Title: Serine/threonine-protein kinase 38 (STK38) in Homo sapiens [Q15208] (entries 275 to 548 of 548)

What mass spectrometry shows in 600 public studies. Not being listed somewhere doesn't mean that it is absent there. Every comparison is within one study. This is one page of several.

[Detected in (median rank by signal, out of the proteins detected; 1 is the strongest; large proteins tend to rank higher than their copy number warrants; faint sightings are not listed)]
* iPSC-derived neuronal cells [rank 3700 of 7600 (1 study)]
* iPSC-derived astrocytes (Homo sapiens with JC polyomavirus) [rank 3700 of 7600 (1 study)]
* oral squamous cell carcinoma [rank 2900 of 4600 (1 study)]
* MAST109 cells [rank 4000 of 8700 (1 study)]
* AML cells [rank 3300 of 6000 (3 studies, 2900 to 4000)]
* metastatic pancreatic ductal adenocarcinoma tumor [rank 3600 of 7000 (1 study)]
* A431 cells [rank 3400 of 6200 (2 studies, 2800 to 3900)]
* gastric cancer cell lines [rank 3700 of 7500 (1 study)]
* EBC-1 cells [rank 3600 of 7100 (1 study)]
* left ventricle [rank 3500 of 6700 (2 studies, 3300 to 3800)]
* MCF10A cells [rank 3700 of 7400 (3 studies, 3500 to 4300)]
* OV81.2 cells [rank 3700 of 7200 (1 study)]
* colon [rank 3000 of 4800 (3 studies, 2800 to 3300)]
* MOLM-13 cells [rank 3300 of 5800 (3 studies, 2500 to 3300)]
* THP-1 cells [rank 3400 of 6000 (9 studies, middle half 2300 to 3800)]
* Caco-2 cells [rank 2900 of 4500 (3 studies, 910 to 3000)]
* pericytes [rank 3500 of 6500 (1 study)]
* brain [rank 3500 of 6300 (1 study)]
* A549-ACE2 cells [rank 3400 of 6000 (2 studies, 2800 to 3900)]
* glioma stem cells [rank 3700 of 7000 (3 studies, 2500 to 6600)]
* MV4-11 cells [rank 3800 of 7400 (3 studies, 3600 to 4200)]
* astrocytes [rank 3300 of 5600 (1 study)]
* Caco-2 cells (Homo sapiens with Severe acute respiratory syndrome coronavirus 2) [rank 3200 of 5200 (3 studies, 830 to 3500)]
* A375 cells [rank 3900 of 8000 (5 studies, 3600 to 4700)]
* hepatic stellate cells [rank 3500 of 6400 (1 study)]
* HEK293T cells [rank 3800 of 7500 (14 studies, middle half 3600 to 4200)]
* iPSC-derived microglia [rank 3600 of 6700 (2 studies, 3400 to 3900)]
* HUVEC [rank 3800 of 7500 (4 studies, 2700 to 4100)]
* aortic endothelial cells [rank 4100 of 8600 (1 study)]
* iPSC-derived macrophages [rank 3800 of 7200 (2 studies, 3600 to 4000)]
* microglia [rank 3800 of 7200 (1 study)]
* HCT-15 cells [rank 3300 of 5400 (1 study)]
* embryonic stem cells [rank 4200 of 9000 (3 studies, 2200 to 5000)]
* ERα-CALUX cells [rank 3100 of 4700 (1 study)]
* fibroblasts (Homo sapiens with Human betaherpesvirus 5) [rank 3700 of 6900 (1 study)]
* SET-2 cells [rank 3500 of 5900 (1 study)]
* ME-1 cells [rank 3400 of 5800 (1 study)]
* HFF-1 cells (Homo sapiens with Human betaherpesvirus 5) [rank 3200 of 5100 (1 study)]
* midbrain organoids [rank 3600 of 6300 (1 study)]
* brain organoids (Homo sapiens with Oropouche virus) [rank 3300 of 5200 (1 study)]
* Huh7 cells (Homo sapiens with Severe acute respiratory syndrome coronavirus 2) [rank 3900 of 7600 (1 study)]
* HEK293 cells [rank 3800 of 7100 (22 studies, middle half 3500 to 4400)]
* kidney [rank 3600 of 6400 (1 study)]
* NCI-H292 cells [rank 3500 of 6000 (1 study)]
* synovial fibroblasts [rank 3500 of 6000 (1 study)]
* SK-MEL-2 cells [rank 3700 of 6600 (1 study)]
* BJ-5ta cells [rank 3600 of 6400 (1 study)]
* HPNE cells [rank 3200 of 4900 (1 study)]
* coronary artery endothelial cells [rank 3100 of 4800 (1 study)]
* NB4 cells [rank 3200 of 4900 (2 studies, 2300 to 4100)]
* liver sinusoidal endothelial cells [rank 3800 of 6800 (1 study)]
* brain microvascular endothelial cells [rank 3300 of 5300 (3 studies, 2900 to 3700)]
* DAOY cells [rank 3500 of 5900 (2 studies, 3000 to 4000)]
* AGS cells [rank 3300 of 5300 (3 studies, 3100 to 3400)]
* A2780 cells [rank 4000 of 7600 (2 studies, 3300 to 4700)]
* endothelial colony forming cells [rank 4200 of 8300 (1 study)]
* KG-1a cells [rank 3600 of 6000 (1 study)]
* OCI-AML5 cells [rank 3500 of 5900 (1 study)]
* Flp-In T-REx 293 cells [rank 4200 of 8300 (1 study)]
* EOL-1 cells [rank 3500 of 5900 (1 study)]
* OCI-AML3 cells [rank 3600 of 6000 (1 study)]
* WM239A cells [rank 3900 of 7200 (1 study)]
* NCI-H2030 cells [rank 3700 of 6200 (1 study)]
* HT-1080 cells [rank 4300 of 8500 (2 studies, 3500 to 5100)]
* cerebral organoids [rank 4000 of 7500 (3 studies, 3800 to 4500)]
* LP-1 cells [rank 4200 of 8100 (1 study)]
* HL-60 cells [rank 3400 of 5400 (3 studies, 2600 to 3600)]
* KCNR cells [rank 4400 of 8700 (1 study)]
* H441 cells [rank 4100 of 7700 (2 studies, 3900 to 4400)]
* LGG275 astrocytoma cells [rank 3400 of 5300 (1 study)]
* DKFZ-BT66 cells [rank 3600 of 5700 (1 study)]
* granulosa cells [rank 3600 of 5700 (1 study)]
* myocardium [rank 3700 of 6000 (1 study)]
* KG-1 cells [rank 3700 of 6000 (1 study)]
* umbilical vein endothelial cells [rank 3700 of 5900 (2 studies, 2800 to 4500)]
* embryoid bodies [rank 4000 of 7200 (1 study)]
* pancreatic stroma [rank 3500 of 5300 (1 study)]
* astrocytes (Homo sapiens with Severe acute respiratory syndrome coronavirus 2) [rank 3600 of 5600 (1 study)]
* cortical organoids [rank 3700 of 6100 (1 study)]
* AsPC-1 cells [rank 3900 of 6700 (1 study)]
* JJN-3 cells [rank 4400 of 8400 (1 study)]
* exocrine pancreas parenchyma [rank 3700 of 5900 (1 study)]
* prostate cancer cells [rank 4700 of 9600 (1 study)]
* HEL92.1.7 cells [rank 3700 of 5800 (1 study)]
* HPAF-II cells [rank 3400 of 4900 (1 study)]
* colon goblet cells [rank 4000 of 6800 (1 study)]
* KBM-7 cells [rank 4200 of 7500 (1 study)]
* MM6 cells [rank 3700 of 5900 (1 study)]
* JeKo-1 cells [rank 3600 of 5500 (1 study)]
* SU.86.86 cells [rank 4300 of 7900 (1 study)]
* pericytes (Homo sapiens with Human immunodeficiency virus 1 with Severe acute respiratory syndrome coronavirus 2) [rank 3900 of 6500 (1 study)]
* neural progenitor cells [rank 4000 of 6700 (2 studies, 3200 to 4800)]
* patient-derived tumoroids [rank 4000 of 6600 (1 study)]
* pericytes (Homo sapiens with Severe acute respiratory syndrome coronavirus 2) [rank 3900 of 6500 (1 study)]
* D283 Med cells [rank 4800 of 9600 (1 study)]
* Ishikawa cells [rank 4100 of 6800 (1 study)]
* astrocytes (Homo sapiens with Human immunodeficiency virus 1 with Severe acute respiratory syndrome coronavirus 2) [rank 3700 of 5600 (1 study)]
* A549 cells (Homo sapiens with Influenza B virus) [rank 3600 of 5300 (1 study)]
* HUVEC-CS cells [rank 3800 of 5900 (1 study)]
* differentiated neural progenitor cells [rank 3800 of 5900 (1 study)]
* BE(2)-C cells [rank 4300 of 7400 (1 study)]
* ovarian tumor [rank 4300 of 7300 (3 studies, 4000 to 5900)]
* DU145 cells [rank 4000 of 6200 (2 studies, 3700 to 4300)]
* LS1034 cells [rank 4500 of 7900 (1 study)]
* kidney tubulointerstitium [rank 4200 of 6800 (1 study)]
* liver spheroids [rank 3900 of 5900 (1 study)]
* SNU-C5 cells [rank 4500 of 8000 (1 study)]
* SW1463 cells [rank 4700 of 8600 (1 study)]
* TT cells [rank 4600 of 8100 (1 study)]
* HCT116 cells [rank 4300 of 7000 (10 studies, middle half 3700 to 4500)]
* SNU-C5 cells (Homo sapiens with Escherichia coli) [rank 4900 of 9100 (1 study)]
* SKM-1 cells [rank 4000 of 6000 (1 study)]
* induced pluripotent stem cells [rank 4500 of 7800 (8 studies, middle half 4100 to 4900)]
* ML-2 cells [rank 3900 of 5800 (1 study)]
* SK-N-BE(2) cells [rank 4500 of 7600 (1 study)]
* DKFZ-BT40 cells [rank 3900 of 5600 (1 study)]
* Huh7 cells [rank 4500 of 7600 (7 studies, 3100 to 6600)]
* KYSE-270 cells [rank 4700 of 8300 (1 study)]
* Mono-Mac-6 cells [rank 4000 of 6000 (1 study)]
* SK-N-BE(2) cells (Homo sapiens with Human alphaherpesvirus 3) [rank 3900 of 5600 (1 study)]
* A549-ACE2 cells (Homo sapiens with Severe acute respiratory syndrome-related coronavirus) [rank 4000 of 5700 (1 study)]
* colon organoids [rank 4500 of 7500 (1 study)]
* OCI-AML2 cells [rank 4100 of 6100 (1 study)]
* K029A cells [rank 4200 of 6300 (1 study)]
* cultured breast cell line [rank 4400 of 6900 (1 study)]
* colon cancer cells [rank 4100 of 6100 (1 study)]
* telencephalic organoids [rank 4100 of 5900 (1 study)]
* SW620 cells [rank 4600 of 7300 (2 studies, 4500 to 4600)]
* Huh7 cells (Homo sapiens with SARS coronavirus) [rank 4300 of 6500 (1 study)]
* iPSC-derived cardiac cells [rank 4400 of 6800 (1 study)]
* jejunal enterocytes [rank 4200 of 6200 (1 study)]
* LNCaP cells [rank 4400 of 6600 (3 studies, 3600 to 4500)]
* glioblastoma cells [rank 4600 of 7200 (3 studies, 3200 to 6400)]
* cultured cancer cells [rank 4900 of 8300 (1 study)]
* QBI-293 cells [rank 4500 of 7000 (1 study)]
* iPSC-derived neural cells [rank 4900 of 8300 (1 study)]
* U-87 MG cells [rank 4800 of 7900 (2 studies, 4500 to 5100)]
* pancreas [rank 4300 of 6200 (1 study)]
* PSN1 cells [rank 5100 of 8900 (1 study)]
* U251 cells [rank 4400 of 6500 (2 studies, 3600 to 5300)]
* retinal pigment epithelium [rank 4700 of 7100 (1 study)]
* trophectoderm-like cells [rank 5200 of 8600 (1 study)]
* T-REx-293 cells [rank 5300 of 8900 (1 study)]
* HEK293 Flp-In cells [rank 5200 of 8400 (1 study)]
* HAP1 cells [rank 4900 of 7400 (6 studies, 3700 to 5300)]
* neural stem cells [rank 5200 of 8400 (2 studies, 4500 to 6000)]
* Flp-In 293 cells [rank 5100 of 7700 (1 study)]
* medulloblastoma [rank 5100 of 7700 (2 studies, 5000 to 5300)]
* medulloblastoma tumor [rank 5400 of 8300 (1 study)]
* iPSC-derived retinal pigment epithelium [rank 5100 of 7600 (1 study)]
* RC-K8 cells [rank 5200 of 7800 (1 study)]

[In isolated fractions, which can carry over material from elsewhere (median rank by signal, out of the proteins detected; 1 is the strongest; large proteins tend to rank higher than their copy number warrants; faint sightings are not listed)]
* HL-60 cells, SMA-resistant membranes [rank 160 of 1400 (1 study)]
* KG-1a cells, SMA-resistant membranes [rank 580 of 2700 (1 study)]
* brain white matter, myelin [rank 1200 of 4600 (1 study)]

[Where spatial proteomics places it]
* cytosol [HEK293 cells, SGBS adipocytes, SGBS preadipocytes, iNeurons]

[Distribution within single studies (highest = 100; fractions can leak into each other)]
* pleura cancer cell lines 100, haematopoietic and lymphoid cancer cell lines 89, kidney cancer cell lines 75, stomach cancer cell lines 66, down to bone cancer cell lines 29
* HCC1187 cells 100, MCF7 cells 86, HCC1954 cells 84, HCC70 cells 73, down to HCC1569 cells 44
* MDA-MB-231 cells 100, HCC2157 cells 93, MDA-MB-468 cells 67, HCC1599 cells 57, down to SUM185PE cells 40
* foreskin fibroblasts 100, embryoid bodies 36, induced pluripotent stem cells 34
* UT-7 cells 100, RS4;11 cells 70, MOLM-13 cells 41, U-937 cells 38, down to SD-1 cells 15
* 380 cells 100, COG-LL-394h cells 100, MHH-CALL-4 cells 99, COG-LL-355h cells 96, down to COG-LL-332h cells 31
* COR-L24 cells 100, SU.86.86 cells 26, TT cells 23, KYSE-270 cells 21
* iPSC-derived endothelial cells 100, HUVEC 86, induced pluripotent stem cells 23
* fractions of trophectoderm stem cells: extracellular vesicles 100, whole 34, nanovesicles 31
* CAL-33 cells 100, HEK293T cells 59, Jurkat cells 58, SK-N-AS cells 48
* RPE1 cells 100, U2OS cells 95, HEK293T cells 60, HCT116 cells 53
* SNU-182 cells 100, PH5CH hepatocytes 87, PLC/PRF/5 cells 85, HLF cells 82, down to Huh7 cells 26
* MCF7 cells 100, NCI-H1975 cells 88, BLM cells 65, SK-MEL-147 cells 62, down to A431 cells 43
* SW1990 cells 100, Panc 10.05 cells 93, HPAC cells 66, PANC-1 cells 54, down to AsPC-1 cells 29
* SNU-182 cells 100, PH5CM-LTb1 cells 97, PH5CH cells 87, PLC/PRF/5 cells 85, down to Huh7 cells 27
* MOLM-16 cells 100, K562 cells 64, NOMO-1 cells 33
* fractions of MDA-MB-231 cells: small extracellular vesicles 100, motile vesicles 84, blebbisomes 62, large extracellular vesicles 26

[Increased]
* human ASC/TERT1 adipose-derived mesenchymal stem cells carrying an empty vector | osteogenic induction for 14 days vs growth medium (day 0), mock control cells | 1.6× (n=3)
* human ASC/TERT1 adipose-derived mesenchymal stem cells carrying a control shRNA vector | osteogenic induction for 14 days vs growth medium (day 0), control shRNA cells | 2.2× (n=3)
* human Calu-3 cells | SARS-CoV-2 infection (24 h) vs mock | 1.5× (n=3)
* engineered cardiac microtissues from human embryonic stem cell-derived cardiomyocytes and fibroblasts | hESC-macrophage engraftment vs no macrophages, day 3 | 1.6× (n=7)
* patient-derived GNS166 glioma stem cells cultured as adherent neural stem cell cultures | 5 µM FRB44 vs untreated | 1.6× (n=4)
* patient-derived GNS166 glioma stem cells cultured as adherent neural stem cell cultures | 5 µM FRB56 vs untreated | 1.5× (n=4)
* human HEK293T cells | chronic heat stress 39 °C for 4 days vs 37 °C, Hsp90α knockout | 1.5× (n=3)
* human hiPSC-derived Ngn2-induced neurons vs human hiPSCs | Ngn2-induced neurons (18 days) vs hiPSCs | 2.2× (n=2)
* H9 human embryonic stem cells differentiating into induced neurons by NGN2 induction | day 1 vs day 0 of neuronal differentiation | 1.4× (n=2)
* H9 human embryonic stem cells differentiating into induced neurons by NGN2 induction | day 2 vs day 0 of neuronal differentiation | 1.7× (n=2)
* H9 human embryonic stem cells differentiating into induced neurons by NGN2 induction | day 4 vs day 0 of neuronal differentiation | 2.1× (n=2)
* H9 human embryonic stem cells differentiating into induced neurons by NGN2 induction | day 6 vs day 0 of neuronal differentiation | 2.3× (n=2); this study has 3 more such comparisons
* human iPSC-derived cells carrying doxycycline-inducible NGN2, cultured feeder-free | day 7 of neuronal induction vs undifferentiated iPSCs | 3.5× (n=3)
* human iPSC-derived cells carrying doxycycline-inducible NGN2, cultured feeder-free | day 14 of neuronal induction vs undifferentiated iPSCs | 3.4× (n=3)
* human iPSC-derived endothelial cells vs human induced pluripotent stem cells | iPSC-derived endothelial cells (day 21) vs undifferentiated iPSCs | 4× (n=3)
* human induced pluripotent stem cells differentiated into keratinocytes in culture | day 17 of differentiation vs day 0 | 2.1× (n=5)
* human KOLF2.1J iPSCs differentiated into neurons in culture | day 3 of neuronal differentiation vs undifferentiated iPSCs | 2× (n=5)
* human KOLF2.1J iPSCs differentiated into neurons in culture | day 7 of neuronal differentiation vs undifferentiated iPSCs | 2.3× (n=5)
* human KOLF2.1J iPSCs differentiated into neurons in culture | day 10 of neuronal differentiation vs undifferentiated iPSCs | 2.4× (n=5)
* human KOLF2.1J iPSCs differentiated into neurons in culture | day 14 of neuronal differentiation vs undifferentiated iPSCs | 2.3× (n=5); this study has 2 more such comparisons
* human Ff-I01 iPSCs differentiated into hepatocyte-like cells in 2D culture | day 4 of differentiation vs day 0 iPSCs | 1.7× (n=2)
* human Ff-I01 iPSCs differentiated into hepatocyte-like cells in 2D culture | day 7 of differentiation vs day 0 iPSCs | 1.6× (n=3)
* human Ff-I01 iPSCs differentiated into hepatocyte-like cells in 2D culture | day 9 of differentiation vs day 0 iPSCs | 1.5× (n=3)
* human JeKo-1 mantle cell lymphoma cells with CRISPR activation | RNF19B activation vs non-targeting control, both after CTL019 CAR-T cells | 1.6× (n=3)
* kidney organoids differentiated from human induced pluripotent stem cells | day 34 vs day 22 of differentiation | 3.4× (n=3)
* liver tissue from patients with hepatocellular carcinoma | hepatocellular carcinoma tumor vs adjacent non-tumor tissue | 1.7× (n=124)
* human LUHMES cells differentiated towards neurons in culture | day 15 of differentiation vs day 0, wild type | 1.8× (n=3)
* human MCF7 breast cancer cells | tamoxifen-resistant (TAMR) vs parental, both serum-starved and unstimulated | 1.5× (n=3)
* human MDA-MB-231 breast cancer cells | palbociclib (7 days) vs DMSO, in serum-containing medium | 1.4× (n=2)
* human MDA-MB-231 breast cancer cells | palbociclib (7 days) vs DMSO, serum-free medium for the last 24 h | 1.5× (n=3)
* human MDA-MB-231 breast cancer cells vs human MCF-10A breast epithelial cells | MDA-MB-231 triple-negative breast cancer cells vs non-tumorigenic MCF-10A cells | 9.9× (n=9)
* human MM1.S multiple myeloma cells | dexamethasone vs solvent control | 1.7× (n=4)
* human MM1.S multiple myeloma cells | dexamethasone plus spironolactone 10 µM vs solvent control | 1.8× (n=4)
* human ReNcell neural stem cells differentiated into neurons | day 8 vs day 0 of neuronal induction, 3D culture | 1.5× (n=2)
* human ReNcell neural stem cells differentiated into neurons | day 18 vs day 0 of neuronal induction, 3D culture | 1.6× (n=2)
* human SH-SY5Y neuroblastoma cells | differentiated vs undifferentiated, wild type | 1.7× (n=3)
* sonicate fluid from arthroplasty components removed at revision surgery from people | periprosthetic joint infection vs non-infectious arthroplasty failure | 2.9× (n=24)
* human SUM159 breast cancer cells | MZ1-resistant vs parental | 1.8× (n=4)
* human naive pluripotent stem cells differentiated in 2D culture toward trophectoderm | 2% DMSO vs N2B27 medium without DMSO | 1.8×
* human U251 glioblastoma cells under continuous temozolomide treatment | temozolomide for 6 days vs untreated | 1.9× (n=5)
* tissue-engineered human veins | reconditioning with whole blood vs decellularized | 1.6× (n=15)

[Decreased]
* human 22Rv1 prostate cancer cells vs human RWPE-1 benign prostate epithelial cells | 22Rv1 prostate cancer cells vs benign RWPE-1 cells, both in MEM | 2.8× (n=3)
* human A1847 ovarian cancer cells | thalidomide-degrader-resistant vs parental | 1.8× (n=4)
* primary human brain astrocytes cultured from healthy cortical tissue | HIV-1 and SARS-CoV-2 co-infection vs mock | 1.4× (n=3)
* primary B cells isolated from human peripheral blood and cultured | EBV infection (2 days) vs uninfected | 1.7× (n=3)
* primary B cells isolated from human peripheral blood and cultured | EBV infection (4 days) vs uninfected | 1.8× (n=3)
* primary B cells isolated from human peripheral blood and cultured | EBV infection (7 days) vs uninfected | 2.1× (n=3)
* primary B cells isolated from human peripheral blood and cultured | EBV infection (14 days) vs uninfected | 1.9× (n=3)
* primary B cells isolated from human peripheral blood and cultured | EBV infection (28 days) vs uninfected | 1.9× (n=3)
* sorted CD14++CD16- classical blood monocytes of adults | ARDS vs healthy control | 1.9× (n=4)
* primary chronic lymphocytic leukemia B cells from peripheral blood of patients, cultured ex vivo | 48 h after BCR stimulation vs before stimulation | 2× (n=6)
* adipocytes differentiated in culture from stromal vascular fraction cells of human subcutaneous adipose tissue | rosiglitazone vs solvent control | 1.5× (n=7)
* human HCCLM3 hepatocellular carcinoma cells | TGFB1 (10 ng/mL, 48 h) vs untreated | 1.6× (n=3)
* human HCT116 cells | indisulam (24 h) vs DMSO | 1.8× (n=6)
* human HEK293 cells | FLAG-UPF3A overexpression vs wild type | quantified only in wild type (n=4)
* human HFF-1 foreskin fibroblasts | HCMV infection (72 h) vs mock, in wild-type cells | 1.8× (n=4)
* human HMC3 microglial cells | narciclasine (24 h) vs DMSO | 1.7× (n=3)
* human Hs578T breast cancer cells | CD44 siRNA knockdown vs control | 1.3× (n=3)
* proliferative early-passage human IMR90 lung fibroblasts | DMAG-17 (3 days) vs untreated | 1.7× (n=3)
* human induced pluripotent stem cells 201B7 vs human dermal fibroblasts HDF1388 in culture | iPSC 201B7 vs parental dermal fibroblasts | 3.3× (n=3)
* human K029A melanoma cells | chronic BRAF-inhibitor resistant vs parental, both DMSO-treated | 1.4× (n=3)
* human LNCaP prostate cancer cells vs human RWPE-1 benign prostate epithelial cells | LNCaP prostate cancer cells vs benign RWPE-1 cells, both in MEM | 2.7× (n=3)
* human MDA-MB-468 breast cancer cells | CD44 siRNA knockdown vs control | 1.3× (n=3)
* human MM.1S multiple myeloma cells | E14 (1 µM, 18 h) vs DMSO | 1.6× (n=4)
* primary human myotubes differentiated in culture from skeletal muscle myoblasts in serum-free medium | day 10 vs day 1 of differentiation, without IGF1 | 1.5× (n=4)
* PMA-differentiated human THP-1 macrophages | MVA infection (12 h) vs mock-infected (12 h) | 1.4× (n=2)
* PMA-differentiated human THP-1 macrophages | MVA infection with cytosine arabinoside (12 h) vs mock-infected (12 h) | 1.3× (n=2)
* human U-2 OS osteosarcoma cells | CPSF6 knockdown vs non-silencing control, both at 37 °C | 1.9× (n=4)
* human U-2 OS osteosarcoma cells | CPSF6 knockdown vs non-silencing control, both at 32 °C | 1.9× (n=4)
* human U-2 OS osteosarcoma cells | CPSF6 knockdown vs non-silencing control, both at 39 °C | 1.6× (n=4)

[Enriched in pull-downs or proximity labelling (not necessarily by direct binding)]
* streptavidin pull-downs of biotinylated proteins from human AD-293 cells transiently expressing BirA* fusions, grown with biotin | BirA*-TLK2 pull-down vs BirA* alone | 2.1× (n=9)
* pull-downs with NeutrAvidin beads from lysates of human bone marrow stromal cells | heparin pull-down vs biotin alone | quantified only in heparin (n=5)
* co-immunoprecipitates from transfected human cells | IL-12alpha co-IP vs empty vector, both UV-irradiated | 3.3× (n=3)
* co-immunoprecipitates from transfected human cells | IL-23alpha co-IP vs empty vector, both UV-irradiated | 3.4× (n=3)
* Sid-bait resin pull-downs from human cultured cells | Sid bait pull-down vs resin without bait, untreated cells | 3.2× (n=3)
* streptavidin pull-downs of biotinylated proteins from human HEK293 Flp-In T-REx cells carrying BirA*-FLAG-HDLBP | BirA*-FLAG-HDLBP induced (doxycycline) vs uninduced, both with biotin | quantified only in HDLBP BioID (n=2)
* streptavidin pull-downs from human HEK293T (Flp-In T-REx 293) cells with tetracycline-induced expression of the biotin ligase BirA*, grown with biotin | PSMA4-BirA* pull-down vs BirA* alone | 3.2× (n=4)
* streptavidin pull-downs from human HEK293T (Flp-In T-REx 293) cells with tetracycline-induced expression of the biotin ligase BirA*, grown with biotin | PSMC2-BirA* pull-down vs BirA* alone | 4.5× (n=4)
* streptavidin pull-downs of APEX2-labelled proteins from human HEK293T cells expressing APEX2 fusion constructs | wild-type ZFP36L1-APEX2 pull-down vs GFP-APEX2 control | 3.1× (n=3)
* probe-labelled proteins enriched by NeutrAvidin pull-down from human Jurkat cells | probe XO44 (2 µM, 1 h) vs DMSO | 4.2× (n=3)
* streptavidin pull-downs with biotinylated monobodies from human K562 cell lysate | D-DAM21 pull-down vs L-DAM21 pull-down | quantified only in D-DAM21 (n=3)
* streptavidin BioID pull-downs from human LX-2 hepatic stellate cells | BirA-YAP pull-down vs BirA empty | 2.4× (n=3)
* FLAG-GFP tandem affinity purifications from human MCF10A cells | FLAG-GFP PPP2R1A pull-down vs FLAG-GFP alone | quantified only in MCF10A PPP2R1A (n=3)
* FLAG-GFP tandem affinity purifications from human MDA-MB-231 cells | FLAG-GFP PPP2R1A pull-down vs FLAG-GFP alone | quantified only in MDA PPP2R1A (n=3)
* XO44 probe pull-downs from human MV4-11 cells | 1 µM XO44 probe vs no probe (DMSO only) | 18× (n=2)
* streptavidin pull-downs from human NB4 promyelocytic leukemia cells differentiated with ATRA for 7 days | BirA-KINDLIN3 vs wild type, both with biotin | 46× (n=3)
* streptavidin pull-downs from human RPE1 cells | XO44 probe vs DMSO without probe | quantified only in RPE1 XO44 (n=2)

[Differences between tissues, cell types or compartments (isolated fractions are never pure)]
* Homo sapiens | primary adipocytes vs stromal vascular fraction | 1.5× lower (n=7)
* Homo sapiens CD4+ T cells | nucleus vs cytosol, resting cells | 3.1× lower (n=3)
* Homo sapiens CD4+ T cells | membrane/organelle fraction vs cytosol, resting cells | 2.4× lower (n=3)
* Homo sapiens | fibroblasts vs iPSCs | 2.8× higher (n=3)
* Homo sapiens | foreskin fibroblasts vs H9 embryonic stem cells | 1.4× higher (n=3)
* Homo sapiens | hepatic stellate cells vs hepatocytes | quantified only in Stellate cells (n=3)
* Homo sapiens | HepG2 cells vs PH5CH hepatocytes | 1.8× lower (n=3)
* Homo sapiens | HT-29 cells vs iPSCs | 1.4× higher (n=3)
* Homo sapiens | HUVECs vs iPSCs | 3.3× higher (n=3)
* Homo sapiens trophectoderm stem cells | extracellular vesicles vs whole cell lysate | 3.1× higher (n=6)

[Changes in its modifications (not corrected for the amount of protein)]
* S264 phosphorylation (Q15208): human cardiac myocytes (HCM) in culture | 10% serum (10 min) vs untreated | 2.1× higher (n=4)
* S264 phosphorylation (Q15208): human HaCaT cells | 10% serum (10 min) vs untreated | 2.7× higher (n=4)
* S281 phosphorylation (Q15208): human BT-474 cells | 10% serum (10 min) vs untreated | 9.7× lower (n=4)
* S281 phosphorylation (Q15208): human PANC-1 pancreatic carcinoma cells | vvDD-IL2 vaccinia virus infection vs mock | 1.9× lower (n=4)
* T282 phosphorylation (Q15208): differentiated human SGBS adipocytes at day 12 vs human SGBS preadipocytes | differentiated adipocytes (solvent) vs preadipocytes | 3.6× higher (n=4)